Caenorhabditis elegans Probable serine/threonine-protein phosphatase PP2A regulatory subunit (paa-1)

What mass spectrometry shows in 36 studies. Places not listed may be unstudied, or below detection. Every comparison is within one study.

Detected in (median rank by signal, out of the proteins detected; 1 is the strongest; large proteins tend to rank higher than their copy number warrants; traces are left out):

  embryo	#140 of 1900 (1 study)
  dauer larva	#220 of 3100 (1 study)
  whole animal	#330 of 4700 (4 studies, 220 to 560)
  young adult	#290 of 3000 (4 studies, 210 to 470)
  larva	#330 of 3300 (1 study)
  whole body	#440 of 4700 (11 studies, middle half 270 to 510)
  whole organism	#430 of 4100 (6 studies, 330 to 530)
  L4 larva	#440 of 3800 (2 studies, 370 to 520)
  whole worm	#280 of 1400 (1 study)
  gonad	#400 of 2500 (1 study)
  whole body (Caenorhabditis elegans with Salmonella enterica)	#140 of 320 (1 study)
  gravid adult	#520 of 3400 (1 study)
  intestine	#520 of 2100 (1 study)
  germline	#320 of 720 (1 study)
  adult worm	#580 of 2100 (1 study)

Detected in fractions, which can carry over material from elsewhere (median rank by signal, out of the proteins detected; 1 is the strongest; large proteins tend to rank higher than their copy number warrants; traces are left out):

  whole-animal lysate, insoluble fraction	#100 of 2700 (1 study)
  whole animal, insoluble fraction	#280 of 3900 (1 study)
  whole-animal lysate, soluble fraction	#320 of 4000 (1 study)
  L4 larva, mitochondria	#500 of 5900 (1 study)
  whole animal, polysomes	#530 of 2900 (1 study)

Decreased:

  day 5 vs day 1 of adulthood, wild type [whole adult C. elegans worms]: 1.8× (n=4)

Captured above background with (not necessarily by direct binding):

  anti-Lys48-linked polyubiquitin IP vs anti-FLAG control IP [immunoprecipitates from wild-type Caenorhabditis elegans at day 5 of adulthood]: 11× (n=3)
  ENDU-2::EGFP pull-down vs control pull-down [anti-GFP immunoprecipitates from Caenorhabditis elegans animals]: quantified only in ENDU-2 IP (n=2)

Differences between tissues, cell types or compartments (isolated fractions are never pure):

  gonad vs intestine [Caenorhabditis elegans]: 2.6× higher (n=3)